Title: Whole-blood metabolites in male C57BL/6J mice after six weeks of voluntary wheel running versus locked wheels

Adult male C57BL/6J mice were housed singly for six weeks, either with free access to a running wheel or with the wheel locked. Trunk blood collected at the end was deproteinized and profiled by gas chromatography-mass spectrometry. The study set out to ask how exercise reshapes tryptophan metabolism along the gut-brain axis.

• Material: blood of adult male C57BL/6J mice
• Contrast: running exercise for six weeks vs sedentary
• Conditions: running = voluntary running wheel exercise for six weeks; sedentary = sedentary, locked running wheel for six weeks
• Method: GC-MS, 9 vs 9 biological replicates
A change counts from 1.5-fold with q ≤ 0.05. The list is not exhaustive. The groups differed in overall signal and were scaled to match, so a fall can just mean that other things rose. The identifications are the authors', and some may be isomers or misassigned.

Of 42 compounds tested, none was higher and 1 lower in “running” than in “sedentary”.

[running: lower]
• Alanine	2.1×, 9/9 agree

Alanine passed the test and was lower in runners. Alanine carries nitrogen and carbon from muscle to liver for gluconeogenesis through the glucose-alanine cycle. Several sedentary animals had alanine levels close to those of runners, so the shift rests on a partial separation of the groups.